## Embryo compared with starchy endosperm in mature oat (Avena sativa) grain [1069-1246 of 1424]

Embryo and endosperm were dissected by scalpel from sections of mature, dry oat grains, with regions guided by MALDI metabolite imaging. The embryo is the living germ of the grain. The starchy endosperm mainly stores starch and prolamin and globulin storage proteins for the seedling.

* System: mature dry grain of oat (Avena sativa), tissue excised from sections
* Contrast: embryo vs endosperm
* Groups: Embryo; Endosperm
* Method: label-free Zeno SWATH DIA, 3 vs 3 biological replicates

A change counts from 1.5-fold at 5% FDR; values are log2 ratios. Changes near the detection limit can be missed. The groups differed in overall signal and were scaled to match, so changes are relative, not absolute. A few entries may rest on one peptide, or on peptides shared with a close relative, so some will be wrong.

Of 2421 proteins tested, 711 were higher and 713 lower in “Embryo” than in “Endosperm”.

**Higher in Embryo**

| gene | protein id | description | matched species | log2 ratio |
| --- | --- | --- | --- | --- |
| EMB514 | Q8L557 | Protein EMBRYO DEFECTIVE 514 | Arabidopsis thaliana | +1.1 |
| VIP3 | Q9M4C4 | Probable prefoldin subunit 4 | Avena sativa | +1.1 |
| GID8 | Q84WK5 | Protein GID8 homolog | Arabidopsis thaliana | +1.1 |
| LEA14-A | P46518 | Late embryogenesis abundant protein Lea14-A | Gossypium hirsutum | +1.1 |
| SUT2 | Q0ILJ3 | Sucrose transport protein SUT2 | Oryza sativa | +1.1 |
| PREP1 | Q9LJL3 | Presequence protease 1, chloroplastic/mitochondrial | Arabidopsis thaliana | +1.1 |
| At3g53970 | Q9M330 | Probable proteasome inhibitor | Arabidopsis thaliana | +1.1 |
| CLPB1 | Q6F2Y7 | Chaperone protein ClpB1 | Oryza sativa | +1.1 |
| NRPB1 | P18616 | DNA-directed RNA polymerase II subunit RPB1 | Arabidopsis thaliana | +1.1 |
| BOB1 | Q9LV09 | Protein BOBBER 1 | Arabidopsis thaliana | +1.1 |
| ABCC2 | Q42093 | ABC transporter C family member 2 | Arabidopsis thaliana | +1.1 |
| MINPP1 | F1NPQ2 | Multiple inositol polyphosphate phosphatase 1 | Gallus gallus | +1.1 |
| Rcc2 | Q8BK67 | Protein RCC2 | Mus musculus | +1.1 |
| BRR2A | Q9SYP1 | DExH-box ATP-dependent RNA helicase DExH12 | Arabidopsis thaliana | +1.1 |
| ADK-A | Q08479 | Adenylate kinase 3 | Oryza sativa | +1.1 |
| RRP4 | Q9ZVT7 | Exosome complex component RRP4 homolog | Arabidopsis thaliana | +1.0 |
| MAVI | P80728 | Mavicyanin | Cucurbita pepo | +1.0 |
| BAG4 | Q8RX71 | BAG family molecular chaperone regulator 4 | Arabidopsis thaliana | +1.0 |
| RRP44A | Q9SHL7 | Exosome complex exonuclease RRP44 homolog A | Arabidopsis thaliana | +1.0 |
| FLBR | Q9SPB1 | Leghemoglobin reductase | Vigna unguiculata | +1.0 |
| polr1c | Q54SN4 | DNA-directed RNA polymerases I and III subunit rpac1 | Dictyostelium discoideum | +1.0 |
| At4g30220 | Q9SUM2 | Probable small nuclear ribonucleoprotein F | Arabidopsis thaliana | +1.0 |
| H41 | P62785 | Histone H4 variant TH011 | Triticum aestivum | +1.0 |
| Os01g0549400 | Q5JKF2 | DEAD-box ATP-dependent RNA helicase 40 | Oryza sativa | +1.0 |
| GOS2 | A6MZM2 | Protein translation factor SUI1 homolog | Oryza sativa | +1.0 |
| NRPB2 | P38420 | DNA-directed RNA polymerase II subunit 2 | Arabidopsis thaliana | +1.0 |
| Os07g0689300 | Q69UZ3 | Lon protease homolog, mitochondrial | Oryza sativa | +1.0 |
| Smt2-1 | O82427 | 24-methylenesterol C-methyltransferase 2 | Oryza sativa | +1.0 |
| At4g18930 | O04147 | Cyclic phosphodiesterase | Arabidopsis thaliana | +1.0 |
| GF14C | Q6ZKC0 | 14-3-3-like protein GF14-C | Oryza sativa | +1.0 |
| DRP3A | Q8S944 | Dynamin-related protein 3A | Arabidopsis thaliana | +1.0 |
| MPPbeta | Q42290 | Probable mitochondrial-processing peptidase subunit beta, mitochondrial | Arabidopsis thaliana | +1.0 |
| Os09g0558000 | Q653S3 | Probable protein phosphatase 2C 70 | Oryza sativa | +1.0 |
| AAAS | Q8GWR1 | Aladin | Arabidopsis thaliana | +1.0 |
| KDSB | Q9M4G3 | 3-deoxy-manno-octulosonate cytidylyltransferase | Zea mays | +1.0 |
| EDA2 | Q1PF50 | Probable serine protease EDA2 | Arabidopsis thaliana | +1.0 |
| TMN3 | Q9ZPS7 | Transmembrane 9 superfamily member 3 | Arabidopsis thaliana | +1.0 |
| PER9 | Q96512 | Peroxidase 9 | Arabidopsis thaliana | +1.0 |
| REP | Q8LLD4 | Rab escort protein 1 | Arabidopsis thaliana | +1.0 |
| U2AF65A | Q2R0Q1 | Splicing factor U2af large subunit A | Oryza sativa | +1.0 |
| U2AF35B | Q6AUG0 | Splicing factor U2af small subunit B | Oryza sativa | +1.0 |
| Os04g0670200 | P25777 | Oryzain beta chain | Oryza sativa | +1.0 |
| PABN3 | Q9LX90 | Polyadenylate-binding protein 3 | Arabidopsis thaliana | +1.0 |
| PATROL1 | Q8RX56 | Protein unc-13 homolog | Arabidopsis thaliana | +1.0 |
| AVESA.00001b.r3.5Ag0001568 | AVESA.00001b.r3.5Ag0001568.1 | uncharacterized |  | +1.0 |
| STA1 | Q9ZT71 | Protein STABILIZED1 | Arabidopsis thaliana | +1.0 |
| PUX10 | Q9M0N1 | Plant UBX domain-containing protein 10 | Arabidopsis thaliana | +1.0 |
| PLAT1 | O65660 | PLAT domain-containing protein 1 | Arabidopsis thaliana | +1.0 |
| R40C1 | Q10M12 | Ricin B-like lectin R40C1 | Oryza sativa | +1.0 |
| OsI_19996 | A2Y4R8 | PHD finger protein ALFIN-LIKE 5 | Oryza sativa | +1.0 |
| CLB | Q9LEX1 | Calcium-dependent lipid-binding protein | Arabidopsis thaliana | +1.0 |
| exosc3 | Q7KWX9 | Putative exosome complex component rrp40 | Dictyostelium discoideum | +1.0 |
| PYRC | Q0JJD1 | Dihydroorotase, mitochondrial | Oryza sativa | +1.0 |
| CCR1 | A0A059TC02 | Cinnamoyl-CoA reductase 1 | Petunia hybrida | +1.0 |
| PFD5 | P57742 | Prefoldin subunit 5 | Arabidopsis thaliana | +1.0 |
| GULLO3 | Q9LYD8 | L-gulonolactone oxidase 3 | Arabidopsis thaliana | +1.0 |
| At1g01350 | Q8GX84 | Zinc finger CCCH domain-containing protein 1 | Arabidopsis thaliana | +1.0 |
| AGO4B | Q0JF58 | Protein argonaute 4B | Oryza sativa | +1.0 |
| NAA15 | Q8VZM1 | N-terminal acetyltransferase A complex auxiliary subunit NAA15 | Arabidopsis thaliana | +1.0 |
| DRG3 | Q9SVA6 | Developmentally-regulated G-protein 3 | Arabidopsis thaliana | +1.0 |
| ALA2 | P34106 | Alanine aminotransferase 2 | Panicum miliaceum | +0.9 |
| UMPS1 | Q9LDN2 | Uridine 5'-monophosphate synthase | Oryza sativa | +0.9 |
| GLY3 | Q9C8L4 | Persulfide dioxygenase ETHE1 homolog, mitochondrial | Arabidopsis thaliana | +0.9 |
| Os02g0218200 | Q6Z6L4 | Aminopeptidase M1-A | Oryza sativa | +0.9 |
| HIS2A | O65759 | Histone H2AX | Cicer arietinum | +0.9 |
| DNJH | P43644 | DnaJ protein homolog ANJ1 | Atriplex nummularia | +0.9 |
| UVR8 | Q9FN03 | Ultraviolet-B receptor UVR8 | Arabidopsis thaliana | +0.9 |
| Os01g0911100 | Q5N7W4 | DEAD-box ATP-dependent RNA helicase 30 | Oryza sativa | +0.9 |
| S6PDH | P28475 | NADP-dependent D-sorbitol-6-phosphate dehydrogenase | Malus domestica | +0.9 |
| BCE2 | Q9M7Z1 | Lipoamide acyltransferase component of branched-chain alpha-keto acid dehydrogenase complex, mitochondrial | Arabidopsis thaliana | +0.9 |
| REIL1 | Q8H1G5 | Cytoplasmic 60S subunit biogenesis factor REI1 homolog 1 | Arabidopsis thaliana | +0.9 |
| NUP205 | F4KBW6 | Nuclear pore complex protein NUP205 | Arabidopsis thaliana | +0.9 |
| ASE1 | Q9SI61 | Amidophosphoribosyltransferase 1, chloroplastic | Arabidopsis thaliana | +0.9 |
| SPAC56F8.03 | Q10251 | Eukaryotic translation initiation factor 5B | Schizosaccharomyces pombe | +0.9 |
| CYP18-2 | Q9SIH1 | Peptidyl-prolyl cis-trans isomerase CYP18-2 | Arabidopsis thaliana | +0.9 |
| Os07g0577700 | Q6ZL94 | Succinate--CoA ligase [ADP-forming] subunit alpha, mitochondrial | Oryza sativa | +0.9 |
| VPS2.1 | Q9SKI2 | Vacuolar protein sorting-associated protein 2 homolog 1 | Arabidopsis thaliana | +0.9 |
| SDH1 | Q6ZDY8 | Succinate dehydrogenase [ubiquinone] flavoprotein subunit, mitochondrial | Oryza sativa | +0.9 |
| PA200 | F4JC97 | Proteasome activator subunit 4 | Arabidopsis thaliana | +0.9 |
| GAMMACAL1/GAMMACAL2 | Q9FMV1 | Gamma carbonic anhydrase-like 1, mitochondrial | Arabidopsis thaliana | +0.9 |
| Os05g0125500 | Q75IM9 | Isovaleryl-CoA dehydrogenase, mitochondrial | Oryza sativa | +0.9 |
| AIP2 | Q5JK84 | DEAD-box ATP-dependent RNA helicase 15 | Oryza sativa | +0.9 |
| BTR1 | Q9LZ82 | Protein BTR1 | Arabidopsis thaliana | +0.9 |
| GLYM | P50433 | Serine hydroxymethyltransferase, mitochondrial | Solanum tuberosum | +0.9 |
| TPLATE | F4J8D3 | Protein TPLATE | Arabidopsis thaliana | +0.9 |
| eIF4E | P29557 | Eukaryotic translation initiation factor 4E-1 | Triticum aestivum | +0.9 |
| CSE | Q9C942 | Caffeoylshikimate esterase | Arabidopsis thaliana | +0.9 |
| UGD4 | Q2QS14 | UDP-glucose 6-dehydrogenase 4 | Oryza sativa | +0.9 |
| AGO1B | Q7XSA2 | Protein argonaute 1B | Oryza sativa | +0.9 |

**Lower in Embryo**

| gene | accession | description | matched species | log2 ratio |
| --- | --- | --- | --- | --- |
| CXE15 | Q9FG13 | Strigolactones hydrolase CXE15 | Arabidopsis thaliana | -1.0 |
| AMSH2 | Q6NKP9 | AMSH-like ubiquitin thioesterase 2 | Arabidopsis thaliana | -1.0 |
| GPAT9 | Q8GWG0 | Glycerol-3-phosphate acyltransferase 9 | Arabidopsis thaliana | -1.0 |
| ARF1 | P36397 | ADP-ribosylation factor 1 | Arabidopsis thaliana | -1.0 |
| OsI_37456 | B8BM17 | Pyruvate kinase 2, cytosolic | Oryza sativa | -1.0 |
| NFS2 | Q93WX6 | Cysteine desulfurase 1, chloroplastic | Arabidopsis thaliana | -1.0 |
| AGT1 | Q56YA5 | Serine--glyoxylate aminotransferase | Arabidopsis thaliana | -1.0 |
| AGO2 | Q7XTS4 | Protein argonaute 2 | Oryza sativa | -1.0 |
| BRO1 | F4HXZ1 | Vacuolar-sorting protein BRO1 | Arabidopsis thaliana | -1.0 |
| At3g47200 | Q9SD53 | UPF0481 protein At3g47200 | Arabidopsis thaliana | -1.0 |
| Ergic3 | Q9CQE7 | Endoplasmic reticulum-Golgi intermediate compartment protein 3 | Mus musculus | -1.0 |
| ergic3 | Q803I2 | Endoplasmic reticulum-Golgi intermediate compartment protein 3 | Danio rerio | -1.0 |
| BCAT2 | K7QHS5 | Branched-chain amino acid aminotransferase 2, chloroplastic | Humulus lupulus | -1.0 |
| Os02g0209100 | Q6H8D5 | Coatomer subunit beta'-2 | Oryza sativa | -1.0 |
| COG3 | F4HQ84 | Conserved oligomeric Golgi complex subunit 3 | Arabidopsis thaliana | -1.0 |
| PXG | A8B479 | Peroxygenase | Lilium longiflorum | -1.0 |
| KPYA | Q43117 | Pyruvate kinase isozyme A, chloroplastic | Ricinus communis | -1.0 |
| PUB1 | Q9LF41 | Probable ubiquitin conjugation factor E4 | Arabidopsis thaliana | -0.9 |
| LOS1 | Q9ASR1 | Elongation factor 2 | Arabidopsis thaliana | -0.9 |
| SEC13B | O64740 | Protein transport protein SEC13 homolog B | Arabidopsis thaliana | -0.9 |
| SIR | O23813 | Sulfite reductase [ferredoxin], chloroplastic | Zea mays | -0.9 |
| TPIS | P12863 | Triosephosphate isomerase, cytosolic | Zea mays | -0.9 |
| Os03g0617900 | Q6AV34 | Probable N-acetyl-gamma-glutamyl-phosphate reductase, chloroplastic | Oryza sativa | -0.9 |
| LRX1 | O65375 | Leucine-rich repeat extensin-like protein 1 | Arabidopsis thaliana | -0.9 |
| KPYG | Q40546 | Pyruvate kinase isozyme G, chloroplastic | Nicotiana tabacum | -0.9 |
| PRXIIC | Q9FR35 | Peroxiredoxin-2C | Oryza sativa | -0.9 |
| VSR1 | P93026 | Vacuolar-sorting receptor 1 | Arabidopsis thaliana | -0.9 |
| RABC2A | O49841 | Ras-related protein RABC2a | Arabidopsis thaliana | -0.9 |
| At5g64816 | Q8L8Q8 | Uncharacterized protein At5g64816 | Arabidopsis thaliana | -0.9 |
| PIP | P93732 | Proline iminopeptidase | Arabidopsis thaliana | -0.9 |
| IF5A1 | Q9AXQ6 | Eukaryotic translation initiation factor 5A-1 | Solanum lycopersicum | -0.9 |
| At2g19790 | O82201 | AP-4 complex subunit sigma | Arabidopsis thaliana | -0.9 |
| AVESA.00001b.r3.1Cg0000677 | AVESA.00001b.r3.1Cg0000677.1 | uncharacterized |  | -0.9 |
| SYNC1 | Q9SW96 | Asparagine--tRNA ligase, cytoplasmic 1 | Arabidopsis thaliana | -0.9 |
| GLTP1 | O22797 | Glycolipid transfer protein 1 | Arabidopsis thaliana | -0.9 |
| Os03g0268000 | P48489 | Serine/threonine-protein phosphatase PP1 | Oryza sativa | -0.9 |
| KAS2 | Q9C9P4 | 3-oxoacyl-[acyl-carrier-protein] synthase II, chloroplastic | Arabidopsis thaliana | -0.9 |
| At4g39280 | Q9T034 | Phenylalanine--tRNA ligase alpha subunit, cytoplasmic | Arabidopsis thaliana | -0.9 |
| PR1 | Q05736 | Pathogenesis-related protein 1 | Asparagus officinalis | -0.9 |
| At5g27430 | Q53YF3 | Signal peptidase complex subunit 3B | Arabidopsis thaliana | -0.9 |
| RGLG2 | Q9LY87 | E3 ubiquitin-protein ligase RGLG2 | Arabidopsis thaliana | -0.9 |
| STR1 | O64530 | Thiosulfate/3-mercaptopyruvate sulfurtransferase 1, mitochondrial | Arabidopsis thaliana | -0.9 |
| At5g10920 | Q9LEU8 | Argininosuccinate lyase, chloroplastic | Arabidopsis thaliana | -0.9 |
| FPS | P49353 | Farnesyl pyrophosphate synthase | Zea mays | -0.9 |
| PUX2 | Q9ZU93 | Plant UBX domain-containing protein 2 | Arabidopsis thaliana | -0.9 |
| PGDH1 | O49485 | D-3-phosphoglycerate dehydrogenase 1, chloroplastic | Arabidopsis thaliana | -0.9 |
| At4g34215 | Q8L9J9 | Probable carbohydrate esterase At4g34215 | Arabidopsis thaliana | -0.9 |
| OEP24 | B8ANR3 | Outer envelope pore protein 24, chloroplastic | Oryza sativa | -0.9 |
| SNM1 | Q38961 | DNA cross-link repair protein SNM1 | Arabidopsis thaliana | -0.9 |
| Os06g0508700 | Q9ZTS1 | Probable methionine--tRNA ligase | Oryza sativa | -0.9 |
| SEC24A | Q9SFU0 | Protein transport protein SEC24 A | Arabidopsis thaliana | -0.9 |
| AHP2 | Q6VAK4 | Histidine-containing phosphotransfer protein 2 | Oryza sativa | -0.9 |
| ATX1 | Q94BT9 | Copper transport protein ATX1 | Arabidopsis thaliana | -0.9 |
| RPE | Q9ZTP5 | Ribulose-phosphate 3-epimerase, chloroplastic | Oryza sativa | -0.8 |
| At1g29880 | O23627 | Glycine--tRNA ligase, mitochondrial 1 | Arabidopsis thaliana | -0.8 |
| DRP2A | Q9SE83 | Dynamin-2A | Arabidopsis thaliana | -0.8 |
| Os01g0281400 | Q0JNK5 | Coatomer subunit beta-2 | Oryza sativa | -0.8 |
| TTM3 | Q9SIY3 | Triphosphate tunnel metalloenzyme 3 | Arabidopsis thaliana | -0.8 |
| Os01g0377700 | Q9AS33 | NPL4-like protein | Oryza sativa | -0.8 |
| VAMP714 | Q9FMR5 | Vesicle-associated membrane protein 714 | Arabidopsis thaliana | -0.8 |
| OsI_18219 | B8AXB6 | E3 UFM1-protein ligase 1 homolog | Oryza sativa | -0.8 |
| CSN5 | Q8H936 | COP9 signalosome complex subunit 5 | Oryza sativa | -0.8 |
| PHOS34 | Q8L4N1 | Universal stress protein PHOS34 | Arabidopsis thaliana | -0.8 |
| ALDH3I1 | Q8W033 | Aldehyde dehydrogenase family 3 member I1, chloroplastic | Arabidopsis thaliana | -0.8 |
| AGD8 | Q8H100 | Probable ADP-ribosylation factor GTPase-activating protein AGD8 | Arabidopsis thaliana | -0.8 |
| TIF5A | P80639 | Eukaryotic translation initiation factor 5A | Zea mays | -0.8 |
| CYPRO4 | P40781 | Protein CYPRO4 | Cynara cardunculus | -0.8 |
| GSTZ5 | A1XBB7 | Protein IN2-1 homolog B | Oryza sativa | -0.8 |
| DHAD | Q9LIR4 | Dihydroxy-acid dehydratase, chloroplastic | Arabidopsis thaliana | -0.8 |
| Os07g0614500 | Q40680 | Elongation factor 1-delta 1 | Oryza sativa | -0.8 |
| COPZ2 | Q6Z844 | Coatomer subunit zeta-2 | Oryza sativa | -0.8 |
| At4g24830 | Q9SZX3 | Argininosuccinate synthase, chloroplastic | Arabidopsis thaliana | -0.8 |
| SRP | Q9SW70 | Stress-related protein | Vitis riparia | -0.8 |
| At3g04600 | Q9SR15 | Tryptophan--tRNA ligase, cytoplasmic | Arabidopsis thaliana | -0.8 |
| SGT1 | Q0JL44 | Protein SGT1 homolog | Oryza sativa | -0.8 |
| GRP-2 | P27484 | Glycine-rich protein 2 | Nicotiana sylvestris | -0.8 |
| DDB_G0289029 | Q54I39 | IST1-like protein | Dictyostelium discoideum | -0.8 |
| AVPL2 | Q9FWR2 | Pyrophosphate-energized membrane proton pump 3 | Arabidopsis thaliana | -0.8 |
| CARA | Q6YV23 | Carbamoyl phosphate synthase small chain, chloroplastic | Oryza sativa | -0.8 |
| EYA | O82162 | Protein phosphatase EYA | Arabidopsis thaliana | -0.8 |
| PRT6 | F4KCC2 | E3 ubiquitin-protein ligase PRT6 | Arabidopsis thaliana | -0.8 |
| SEC23 | Q6BQT6 | Protein transport protein SEC23 | Debaryomyces hansenii | -0.8 |
| Os09g0127800 | Q0J3D9 | Coatomer subunit alpha-3 | Oryza sativa | -0.8 |
| Os11g0104900 | Q2RBN7 | Clathrin heavy chain 1 | Oryza sativa | -0.8 |
| RABE1C | P28186 | Ras-related protein RABE1c | Arabidopsis thaliana | -0.8 |
| BSK3 | B9FDE0 | Probable serine/threonine-protein kinase BSK3 | Oryza sativa | -0.8 |
| UAH | Q2QMN7 | Ureidoglycolate hydrolase | Oryza sativa | -0.8 |
| EF1B | P29546 | Elongation factor 1-beta | Triticum aestivum | -0.8 |
| EMB1027 | O23247 | Arginine--tRNA ligase, chloroplastic/mitochondrial | Arabidopsis thaliana | -0.8 |